## PC 22:6_18:0

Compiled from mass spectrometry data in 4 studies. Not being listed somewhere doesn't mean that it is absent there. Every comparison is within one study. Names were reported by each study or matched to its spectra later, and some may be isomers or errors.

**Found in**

  U2OS cells (Homo sapiens) — 1 study
  blood serum (Mus musculus) — 1 study
  CD8+ T cells (Mus musculus) — 1 study

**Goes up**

  differentiated human subcutaneous adipocytes from cultured primary preadipocytes | GNB1 siRNA knockdown vs negative control siRNA | 1.5-fold (n=3)